# Attached vs non-attached mouse colonic epithelial cells during infection with a 12-effector-deleted Citrobacter rodentium (rows 1–318 of 1910)

The CRM12 strain of Citrobacter rodentium lacks 12 accessory type III secretion effectors but still colonises the mouse colon. Six days after infection of C57BL/6 mice, EpCAM+ epithelial cells from the distal colon were sorted according to whether bacteria were attached. Each sample pools cells from several mice.

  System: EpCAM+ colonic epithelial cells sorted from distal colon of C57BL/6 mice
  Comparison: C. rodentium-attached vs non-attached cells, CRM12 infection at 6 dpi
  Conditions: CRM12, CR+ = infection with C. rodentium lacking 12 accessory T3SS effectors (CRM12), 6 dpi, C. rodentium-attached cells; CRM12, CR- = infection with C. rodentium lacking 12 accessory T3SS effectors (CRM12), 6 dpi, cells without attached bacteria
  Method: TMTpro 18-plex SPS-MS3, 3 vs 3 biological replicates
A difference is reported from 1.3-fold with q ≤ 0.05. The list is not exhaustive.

Of 8039 proteins compared, 1211 were higher and 699 lower in “CRM12, CR+” than in “CRM12, CR-”.

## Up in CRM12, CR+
Hypoxanthine phosphoribosyltransferase (hpt): 9-fold, 3/3 agree, q=0.03; UPF0482 protein ROD_14801 (ROD_14801): 8.3-fold, 3/3 agree, q=0.02; 30S ribosomal protein S18 (rpsR): 8.2-fold, 2/2 agree, q=0.02; Epimerase domain-containing protein (ROD_08791): 7.7-fold, 3/3 agree, q=0.02; Protein translocase subunit SecY (secY): 7.5-fold, 3/3 agree, q=0.02; Protein HflK (hflK): 7.4-fold, 3/3 agree, q=0.02; Putative prophage membrane protein (ROD_19801): 7.4-fold, 3/3 agree, q=0.03; Bifunctional protein FolD (folD): 7.4-fold, 3/3 agree, q=0.02; Histidine biosynthesis bifunctional protein HisB (hisB): 7.3-fold, 3/3 agree, q=0.02; Major outer membrane lipoprotein Lpp (lpp): 6.9-fold, 3/3 agree, q=0.02; Ubiquinone biosynthesis accessory factor UbiK (ubiK): 6.9-fold, 3/3 agree, q=0.02; 30S ribosomal protein S14 (rpsN): 6.7-fold, 2/2 agree, q=0.02; Signal peptidase I (lepB): 6.7-fold, 3/3 agree, q=0.02; Putative acetyltransferase (ROD_33221): 6.6-fold, 3/3 agree, q=0.03; LPS-assembly lipoprotein LptE (rlpB): 6.6-fold, 3/3 agree, q=0.02; T3SS structural protein EscV (escV): 6.5-fold, 3/3 agree, q=0.02; Histidine biosynthesis bifunctional protein HisIE (hisI): 6.5-fold, 3/3 agree, q=0.02; Probable protein kinase UbiB (ubiB): 6.4-fold, 2/2 agree, q=0.02; Biosynthetic arginine decarboxylase (speA): 6.4-fold, 2/2 agree, q=0.02; Putative plasmid partitioning protein (parA): 6.3-fold, 3/3 agree, q=0.03; Der GTPase-activating protein YihI (yihI): 6.3-fold, 3/3 agree, q=0.05; Selenide, water dikinase (selD): 6.3-fold, 3/3 agree, q=0.02; Ubiquinol oxidase subunit 2 (cyoA): 6.3-fold, 3/3 agree, q=0.02; Putative fimbrial subunit (kfcC): 6.2-fold, 3/3 agree, q=0.02; Homoserine kinase (thrB): 6.2-fold, 3/3 agree, q=0.02; Ribonuclease PH (rph): 6.2-fold, 3/3 agree, q=0.02.
DNA-directed RNA polymerase subunit omega (rpoZ): 6.2-fold, 3/3 agree, q=0.02; Dipeptide ABC transporter, ATP-binding protein (dppD): 6.2-fold, 3/3 agree, q=0.02; PTS system glucose-specific EIICB component (ptsG): 6.1-fold, 3/3 agree, q=0.04; Transport ATP-binding protein CydC (cydC): 6.1-fold, 2/2 agree, q=0.02; NADH dehydrogenase (ndh): 6-fold, 3/3 agree, q=0.02; ISCro1 transposase C (ROD_01921): 6-fold, 3/3 agree, q=0.03; ATP synthase subunit b (atpF): 6-fold, 3/3 agree, q=0.02; Sec translocon accessory complex subunit YajC (yajC): 6-fold, 3/3 agree, q=0.02; D-methionine ABC transporter, ATP-binding protein (metN): 6-fold, 3/3 agree, q=0.02; S-adenosylmethionine synthase (metK): 5.9-fold, 3/3 agree, q=0.02; Probable transcriptional regulatory protein ROD_10531 (ROD_10531): 5.9-fold, 2/2 agree, q=0.02; Putative membrane protein (ROD_31361): 5.9-fold, 3/3 agree, q=0.02; UPF0304 protein ROD_26961 (ROD_26961): 5.9-fold, 3/3 agree, q=0.03; Large-conductance mechanosensitive channel (mscL): 5.9-fold, 3/3 agree, q=0.03; Superoxide dismutase (sodB): 5.8-fold, 2/2 agree, q=0.02; Dihydrolipoyllysine-residue succinyltransferase component of 2-oxoglutarate dehydrogenase complex (sucB): 5.8-fold, 3/3 agree, q=0.02; Acetyltransferase component of pyruvate dehydrogenase complex (aceF): 5.8-fold, 3/3 agree, q=0.02; T3SS effector protein NleA/EspI (espI): 5.8-fold, 3/3 agree, q=0.02; Outer membrane protein assembly factor BamD (bamD): 5.8-fold, 3/3 agree, q=0.02; Phosphatidylserine decarboxylase proenzyme (psd): 5.8-fold, 3/3 agree, q=0.03; UDP-N-acetylmuramate--L-alanyl-gamma-D-glutamyl-meso-2,6-diaminoheptandioate ligase (mpl): 5.8-fold, 3/3 agree, q=0.02; Trp operon repressor (trpR): 5.7-fold, 3/3 agree, q=0.02; Acetolactate synthase (ilvB): 5.7-fold, 3/3 agree, q=0.02; Anthranilate synthase component 1 (trpE): 5.7-fold, 3/3 agree, q=0.02; 50S ribosomal protein L28 (rpmB): 5.7-fold, 3/3 agree, q=0.02; Fermitin family homolog 2 (Fermt2) from Mus musculus: 5.7-fold, 3/3 agree, q=0.02.
Uncharacterized protein (ROD_40931): 5.6-fold, 2/2 agree, q=0.03; Pectinesterase (ROD_07681): 5.6-fold, 2/2 agree, q=0.03; dCTP deaminase (dcd): 5.6-fold, 3/3 agree, q=0.02; 1,4-dihydroxy-2-naphthoyl-CoA synthase (menB): 5.6-fold, 3/3 agree, q=0.02; Putative outer membrane assembly protein (asmA): 5.6-fold, 3/3 agree, q=0.02; histidine kinase (cpxA): 5.5-fold, 3/3 agree, q=0.02; NADH-quinone oxidoreductase subunit I (nuoI): 5.5-fold, 3/3 agree, q=0.02; Small-conductance mechanosensitive channel (mscS): 5.5-fold, 3/3 agree, q=0.02; Lipoprotein (metQ): 5.5-fold, 3/3 agree, q=0.02; UDP-N-acetylglucosamine--N-acetylmuramyl-(pentapeptide) pyrophosphoryl-undecaprenol N-acetylglucosamine transferase (murG): 5.5-fold, 3/3 agree, q=0.02; 30S ribosomal protein S7 (rpsG): 5.5-fold, 3/3 agree, q=0.03; Cold shock-like protein (cspE): 5.4-fold, 3/3 agree, q=0.02; Translocated intimin receptor Tir (tir): 5.4-fold, 3/3 agree, q=0.02; Transketolase (tktA): 5.4-fold, 3/3 agree, q=0.02; Putative nucleotide-binding protein (ROD_48351): 5.4-fold, 3/3 agree, q=0.02; Inositol-1-monophosphatase (suhB): 5.4-fold, 3/3 agree, q=0.03; Putative ABC transporter ATP-binding protein (ROD_13761): 5.4-fold, 2/2 agree, q=0.02; Regulator of ribonuclease activity A (rraA): 5.4-fold, 3/3 agree, q=0.04; 50S ribosomal protein L4 (rplD): 5.4-fold, 3/3 agree, q=0.03; Putative NAD(P)H nitroreductase (ROD_12931): 5.4-fold, 2/2 agree, q=0.02; Fructose-specific PTS system EIIBC component (fruA): 5.4-fold, 3/3 agree, q=0.02; NADH-quinone oxidoreductase subunit C/D (nuoC): 5.3-fold, 3/3 agree, q=0.02; KHG/KDPG aldolase (eda): 5.3-fold, 3/3 agree, q=0.02; Outer membrane protein F (ompF): 5.3-fold, 3/3 agree, q=0.02; Succinate dehydrogenase flavoprotein subunit (sdhA): 5.3-fold, 3/3 agree, q=0.02; trimethylamine-N-oxide reductase (torZ): 5.3-fold, 2/2 agree, q=0.02.
Peptidyl-prolyl cis-trans isomerase (fklB): 5.3-fold, 3/3 agree, q=0.04; MOSC domain-containing protein (ROD_38411): 5.3-fold, 3/3 agree, q=0.03; Colicin import protein (tolA): 5.3-fold, 3/3 agree, q=0.02; Putative zinc-binding dehydrogenase (ROD_03821): 5.3-fold, 3/3 agree, q=0.02; CRISPR-associated protein (ROD_30481): 5.3-fold, 3/3 agree, q=0.04; Translation initiation factor IF-2 (infB): 5.2-fold, 3/3 agree, q=0.02; Ribonuclease E (rne): 5.2-fold, 3/3 agree, q=0.03; Thioredoxin (trxA): 5.2-fold, 3/3 agree, q=0.03; Putative exported protein (ROD_35991): 5.2-fold, 3/3 agree, q=0.02; Alkyl hydroperoxide reductase C (ahpC): 5.2-fold, 3/3 agree, q=0.02; Alanine--tRNA ligase (alaS): 5.2-fold, 3/3 agree, q=0.02; Aspartokinase (lysC): 5.2-fold, 3/3 agree, q=0.03; Outer membrane protein assembly factor BamC (nlpB): 5.2-fold, 3/3 agree, q=0.04; Magnesium-transporting ATPase, P-type 1 (mgtA): 5.2-fold, 3/3 agree, q=0.02; Outer membrane protein X (ompX): 5.2-fold, 3/3 agree, q=0.02; T3SS structural protein EscF (escF): 5.2-fold, 3/3 agree, q=0.03; Putative organic solvent tolerance protein (ROD_46271): 5.2-fold, 3/3 agree, q=0.03; 50S ribosomal protein L16 (rplP): 5.1-fold, 3/3 agree, q=0.02; Phosphoenolpyruvate carboxylase (ppc): 5.1-fold, 3/3 agree, q=0.02; Fumarate reductase iron-sulfur subunit (frdB): 5.1-fold, 3/3 agree, q=0.02; ATP synthase subunit delta (atpH): 5.1-fold, 3/3 agree, q=0.02; 3-oxoacyl-[acyl-carrier-protein] synthase 2 (fabF): 5.1-fold, 3/3 agree, q=0.03; Ribosomal RNA large subunit methyltransferase E (rlmE): 5.1-fold, 3/3 agree, q=0.03; Putative membrane protein (ROD_31401): 5.1-fold, 2/2 agree, q=0.02; Serine hydroxymethyltransferase (glyA): 5-fold, 3/3 agree, q=0.02; serine-type D-Ala-D-Ala carboxypeptidase (dacA): 5-fold, 3/3 agree, q=0.02.
Putative sodium/hydrogen exchanger (ROD_34511): 5-fold, 3/3 agree, q=0.02; N5-carboxyaminoimidazole ribonucleotide mutase (purE): 5-fold, 3/3 agree, q=0.04; Putative uroporphyrinogen-III C-methyltransferase (hemX): 5-fold, 3/3 agree, q=0.02; Phenylalanine--tRNA ligase alpha subunit (pheS): 5-fold, 3/3 agree, q=0.05; 30S ribosomal protein S8 (rpsH): 5-fold, 3/3 agree, q=0.03; Integration host factor subunit alpha (ihfA): 5-fold, 3/3 agree, q=0.03; FMN reductase (sulfate starvation-induced protein) (ssuE): 5-fold, 3/3 agree, q=0.02; tRNA sulfurtransferase (thiI): 5-fold, 3/3 agree, q=0.02; Protein-export membrane protein SecG (secG): 4.9-fold, 2/2 agree, q=0.02; Quinone oxidoreductase (qor): 4.9-fold, 3/3 agree, q=0.02; Putative transporter (ROD_32721): 4.9-fold, 3/3 agree, q=0.03; ATP synthase subunit alpha (atpA): 4.9-fold, 3/3 agree, q=0.02; Amidophosphoribosyltransferase (purF): 4.9-fold, 3/3 agree, q=0.02; GTPase Era (era): 4.9-fold, 3/3 agree, q=0.02; 3-dehydroquinate synthase (aroB): 4.9-fold, 3/3 agree, q=0.04; ISCro4 transposase (ROD_00481): 4.9-fold, 3/3 agree, q=0.03; Endolytic peptidoglycan transglycosylase RlpA (rlpA): 4.9-fold, 3/3 agree, q=0.03; Sec-independent protein translocase protein TatA (tatA): 4.8-fold, 3/3 agree, q=0.02; Mimecan (Ogn) from Mus musculus: 4.8-fold, 3/3 agree, q=0.02; Nucleoid-associated protein ROD_05291 (ROD_05291): 4.8-fold, 3/3 agree, q=0.02; NADH-quinone oxidoreductase (nuoG): 4.8-fold, 3/3 agree, q=0.02; ATP phosphoribosyltransferase (hisG): 4.8-fold, 3/3 agree, q=0.02; RNA polymerase sigma factor RpoD (rpoD): 4.8-fold, 3/3 agree, q=0.02; Putative prophage exported protein (ROD_36461): 4.8-fold, 3/3 agree, q=0.04; Acyl-[acyl-carrier-protein]--UDP-N-acetylglucosamine O-acyltransferase (lpxA): 4.8-fold, 3/3 agree, q=0.04; GMP reductase (guaC): 4.8-fold, 2/2 agree, q=0.02.
1,4-alpha-glucan branching enzyme GlgB (glgB): 4.8-fold, 2/2 agree, q=0.05; Outer membrane porin protein (ROD_15641): 4.8-fold, 3/3 agree, q=0.02; Bifunctional aspartokinase/homoserine dehydrogenase (thrA): 4.8-fold, 3/3 agree, q=0.02; Pyruvate dehydrogenase E1 component (aceE): 4.8-fold, 3/3 agree, q=0.02; Cell division protein ZapB (zapB): 4.8-fold, 2/2 agree, q=0.02; Outer membrane protein assembly factor BamA (bamA): 4.8-fold, 3/3 agree, q=0.02; Glutamate dehydrogenase (gdhA): 4.8-fold, 3/3 agree, q=0.03; Protein HflC (hflC): 4.8-fold, 3/3 agree, q=0.02; Intimin (eae): 4.8-fold, 3/3 agree, q=0.02; Chaperone protein DnaJ (dnaJ): 4.8-fold, 3/3 agree, q=0.03; Bifunctional protein GlmU (glmU): 4.8-fold, 3/3 agree, q=0.02; UPF0265 protein ROD_21451 (ROD_21451): 4.8-fold, 3/3 agree, q=0.03; Iron-sulfur cluster carrier protein (mrp): 4.8-fold, 3/3 agree, q=0.02; Glycine--tRNA ligase beta subunit (glyS): 4.7-fold, 3/3 agree, q=0.02; Leucine-specific ABC transporter,substrate-binding protein (livK): 4.7-fold, 3/3 agree, q=0.02; Cytoskeleton protein RodZ (rodZ): 4.7-fold, 3/3 agree, q=0.04; Galactokinase (galK): 4.7-fold, 3/3 agree, q=0.03; Autonomous glycyl radical cofactor (grcA): 4.7-fold, 3/3 agree, q=0.03; Fatty acid-binding protein, adipocyte (Fabp4) from Mus musculus: 4.7-fold, 3/3 agree, q=0.03; Phospholipase A1 (pldA): 4.7-fold, 3/3 agree, q=0.02; 50S ribosomal protein L9 (rplI): 4.7-fold, 3/3 agree, q=0.03; Septum site-determining protein MinD (minD): 4.7-fold, 3/3 agree, q=0.02; 30S ribosomal protein S21 (rpsU): 4.7-fold, 3/3 agree, q=0.03; Ribose-phosphate pyrophosphokinase (prs): 4.7-fold, 3/3 agree, q=0.02; Transcriptional regulatory protein RcsB (rcsB): 4.7-fold, 3/3 agree, q=0.02; DNA-binding protein (hns): 4.7-fold, 3/3 agree, q=0.03.

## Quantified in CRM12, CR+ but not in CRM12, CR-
Cell division protein DedD (dedD): 3/3 replicates; UDP-N-acetylmuramate--L-alanine ligase (murC): 3/3 replicates; N5-carboxyaminoimidazole ribonucleotide synthase (purK): 3/3 replicates; ABC transporter, ATP-binding protein (ROD_01391): 3/3 replicates; Beta-barrel assembly-enhancing protease (bepA): 3/3 replicates; Glucose-1-phosphate adenylyltransferase (glgC): 3/3 replicates.

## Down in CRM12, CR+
Mt1: 2.8-fold, 2/2 agree, q=0.03; Rplp1: 2.5-fold, 3/3 agree, q=0.02; Hsph1: 2.5-fold, 3/3 agree, q=0.02; Rpl12: 2.3-fold, 3/3 agree, q=0.02; Ybx1: 2.3-fold, 3/3 agree, q=0.02; Lxn: 2.3-fold, 3/3 agree, q=0.02; Chlsn: 2.3-fold, 3/3 agree, q=0.02; Bid: 2.3-fold, 3/3 agree, q=0.02; Shtn1: 2.2-fold, 3/3 agree, q=0.02; Nox1: 2.2-fold, 3/3 agree, q=0.02; Utp25: 2.2-fold, 3/3 agree, q=0.02; Rplp2: 2.2-fold, 3/3 agree, q=0.02; Pycard: 2.2-fold, 3/3 agree, q=0.02; Ssh3: 2.2-fold, 3/3 agree, q=0.02; Cd177: 2.1-fold, 3/3 agree, q=0.02; Il18: 2.1-fold, 3/3 agree, q=0.02; Ybx3: 2.1-fold, 3/3 agree, q=0.02; Bax: 2.1-fold, 3/3 agree, q=0.02; Birc5: 2.1-fold, 3/3 agree, q=0.04; Ddt: 2.1-fold, 3/3 agree, q=0.02; Ptges3: 2.1-fold, 3/3 agree, q=0.02; Bola2: 2.1-fold, 3/3 agree, q=0.02; Nudcd2: 2.1-fold, 3/3 agree, q=0.02; Cd44: 2.1-fold, 3/3 agree, q=0.02.
Otud6b: 2.1-fold, 3/3 agree, q=0.04; Cmss1: 2-fold, 3/3 agree, q=0.02; Suv39h1: 2-fold, 3/3 agree, q=0.04; Ttc1: 2-fold, 3/3 agree, q=0.02; Mthfd2: 2-fold, 3/3 agree, q=0.02; Sst: 2-fold, 3/3 agree, q=0.03; Fam111a: 2-fold, 3/3 agree, q=0.03; Thumpd3: 2-fold, 3/3 agree, q=0.02; Tbca: 2-fold, 3/3 agree, q=0.03; Fsaf1: 2-fold, 3/3 agree, q=0.02; Pcna: 2-fold, 3/3 agree, q=0.02; Pwwp3a: 1.9-fold, 3/3 agree, q=0.05; Eif5a: 1.9-fold, 3/3 agree, q=0.02; Stmn1: 1.9-fold, 3/3 agree, q=0.02; Zcchc9: 1.9-fold, 3/3 agree, q=0.02; Mif: 1.9-fold, 3/3 agree, q=0.03; Mrto4: 1.9-fold, 3/3 agree, q=0.02; Cit: 1.9-fold, 3/3 agree, q=0.02; Pmf1: 1.9-fold, 3/3 agree, q=0.02; Casp8: 1.9-fold, 3/3 agree, q=0.02; Nufip1: 1.9-fold, 3/3 agree, q=0.05; Pgd: 1.9-fold, 3/3 agree, q=0.02; Lrig1: 1.9-fold, 3/3 agree, q=0.02; Top2a: 1.9-fold, 3/3 agree, q=0.02.
Ugt2b17: 1.9-fold, 3/3 agree, q=0.03; Mki67: 1.9-fold, 3/3 agree, q=0.02; Cdca8: 1.9-fold, 3/3 agree, q=0.02; Upp1: 1.9-fold, 3/3 agree, q=0.02; Nat2: 1.9-fold, 3/3 agree, q=0.02; Akr1b8: 1.9-fold, 3/3 agree, q=0.02; Pgp: 1.9-fold, 3/3 agree, q=0.02; Hk1: 1.8-fold, 3/3 agree, q=0.02; Saa3: 1.8-fold, 3/3 agree, q=0.03; Rps19bp1: 1.8-fold, 3/3 agree, q=0.02; Enoph1: 1.8-fold, 3/3 agree, q=0.05; Bysl: 1.8-fold, 3/3 agree, q=0.02; Sra1: 1.8-fold, 3/3 agree, q=0.02; Rel: 1.8-fold, 3/3 agree, q=0.02; Tpt1: 1.8-fold, 3/3 agree, q=0.02; Cftr: 1.8-fold, 3/3 agree, q=0.02; S100a1: 1.8-fold, 3/3 agree, q=0.02; Kif20a: 1.8-fold, 3/3 agree, q=0.03; Rnpep: 1.8-fold, 3/3 agree, q=0.02; Nop16: 1.8-fold, 3/3 agree, q=0.02; Ptgr2: 1.8-fold, 3/3 agree, q=0.02; Il1rn: 1.8-fold, 3/3 agree, q=0.03; Racgap1: 1.8-fold, 3/3 agree, q=0.04; Plin3: 1.8-fold, 3/3 agree, q=0.02.
Lgals2: 1.8-fold, 3/3 agree, q=0.02; Srfbp1: 1.8-fold, 3/3 agree, q=0.03; Pgk1: 1.8-fold, 3/3 agree, q=0.02; Abhd14b: 1.8-fold, 3/3 agree, q=0.02; Wars1: 1.8-fold, 3/3 agree, q=0.02; Rbm3: 1.8-fold, 3/3 agree, q=0.02; Ptk6: 1.8-fold, 3/3 agree, q=0.02; Steap1: 1.8-fold, 3/3 agree, q=0.02; Pin1: 1.8-fold, 3/3 agree, q=0.02; Ostf1: 1.7-fold, 3/3 agree, q=0.02; Hint1: 1.7-fold, 3/3 agree, q=0.02; Fubp1: 1.7-fold, 3/3 agree, q=0.02; Icam1: 1.7-fold, 3/3 agree, q=0.02; Aurkb: 1.7-fold, 3/3 agree, q=0.02; Kif23: 1.7-fold, 3/3 agree, q=0.03; Rela: 1.7-fold, 3/3 agree, q=0.02; Sh3gl2: 1.7-fold, 3/3 agree, q=0.02; Adh1: 1.7-fold, 3/3 agree, q=0.02; Nop14: 1.7-fold, 3/3 agree, q=0.02; Cbx5: 1.7-fold, 3/3 agree, q=0.02; Pfdn5: 1.7-fold, 3/3 agree, q=0.02; Ddx47: 1.7-fold, 3/3 agree, q=0.02; Rilp: 1.7-fold, 3/3 agree, q=0.02; Mtpn: 1.7-fold, 3/3 agree, q=0.02.
L1cam: 1.7-fold, 3/3 agree, q=0.02; Adsl: 1.7-fold, 3/3 agree, q=0.03; Rps28: 1.7-fold, 3/3 agree, q=0.02; Naca: 1.7-fold, 3/3 agree, q=0.02; Far2: 1.7-fold, 3/3 agree, q=0.02; Nol12: 1.7-fold, 3/3 agree, q=0.02; Pum3: 1.7-fold, 3/3 agree, q=0.02; Tcea1: 1.7-fold, 3/3 agree, q=0.02; Akr1c13: 1.7-fold, 3/3 agree, q=0.02; Srp9: 1.7-fold, 3/3 agree, q=0.02; Slc1a4: 1.7-fold, 3/3 agree, q=0.02; Casp1: 1.7-fold, 3/3 agree, q=0.02; Parp3: 1.7-fold, 3/3 agree, q=0.02; Ncl: 1.7-fold, 3/3 agree, q=0.02; Hspa4l: 1.7-fold, 3/3 agree, q=0.02; Rcl1: 1.7-fold, 3/3 agree, q=0.02; Chmp4b: 1.7-fold, 3/3 agree, q=0.04; Ppp1r1b: 1.7-fold, 3/3 agree, q=0.02; Pten: 1.7-fold, 3/3 agree, q=0.02; Crip1: 1.7-fold, 3/3 agree, q=0.02; Nfkb2: 1.7-fold, 3/3 agree, q=0.02; Ptprd: 1.7-fold, 3/3 agree, q=0.03; Tpx2: 1.7-fold, 3/3 agree, q=0.02; Ccdc137: 1.7-fold, 3/3 agree, q=0.02.
Rnf186: 1.7-fold, 3/3 agree, q=0.02; Pin4: 1.7-fold, 3/3 agree, q=0.02; Dazap1: 1.7-fold, 3/3 agree, q=0.03; Nol6: 1.7-fold, 3/3 agree, q=0.02; Cdkn1b: 1.7-fold, 3/3 agree, q=0.02; Rrp7a: 1.7-fold, 3/3 agree, q=0.02; Atox1: 1.7-fold, 3/3 agree, q=0.03; Nek3: 1.7-fold, 3/3 agree, q=0.04; Bag2: 1.7-fold, 3/3 agree, q=0.02; Anp32a: 1.7-fold, 3/3 agree, q=0.02; Incenp: 1.7-fold, 3/3 agree, q=0.03; Dnajc24: 1.7-fold, 3/3 agree, q=0.02; Clic1: 1.7-fold, 3/3 agree, q=0.02; Aldh16a1: 1.7-fold, 3/3 agree, q=0.02; Coro1c: 1.7-fold, 3/3 agree, q=0.02; Sub1: 1.7-fold, 3/3 agree, q=0.02; Ddx27: 1.7-fold, 3/3 agree, q=0.02; Usp5: 1.7-fold, 3/3 agree, q=0.02; Usp4: 1.7-fold, 3/3 agree, q=0.02; Glrx3: 1.7-fold, 3/3 agree, q=0.02; Lpo: 1.7-fold, 3/3 agree, q=0.03; Txndc17: 1.7-fold, 3/3 agree, q=0.02; Tradd: 1.7-fold, 3/3 agree, q=0.02; Sh3gl1: 1.7-fold, 3/3 agree, q=0.02.
Cbx3: 1.7-fold, 3/3 agree, q=0.02; Nasp: 1.7-fold, 3/3 agree, q=0.02; Epha4: 1.7-fold, 3/3 agree, q=0.04; Dnaaf5: 1.7-fold, 3/3 agree, q=0.02; Srp14: 1.7-fold, 3/3 agree, q=0.02; Aatf: 1.7-fold, 3/3 agree, q=0.02; Nol10: 1.7-fold, 3/3 agree, q=0.02; Lta4h: 1.6-fold, 3/3 agree, q=0.02; Noc2l: 1.6-fold, 3/3 agree, q=0.02; Lsm4: 1.6-fold, 3/3 agree, q=0.03; Hif1an: 1.6-fold, 3/3 agree, q=0.05; Txn: 1.6-fold, 3/3 agree, q=0.02.

Proteins from the attached bacteria lead the higher side, including the secretion-apparatus component EscV. Host proteins lower in attached cells include metallothionein-1, ribosomal stalk proteins (Rplp0, Rplp1, Rplp2), Ybx1, Cd44, Birc5 and the inflammasome components Il18 and Pycard. Some of these, such as Cd44 and Birc5, mark proliferating crypt cells, so differences in cell position may contribute.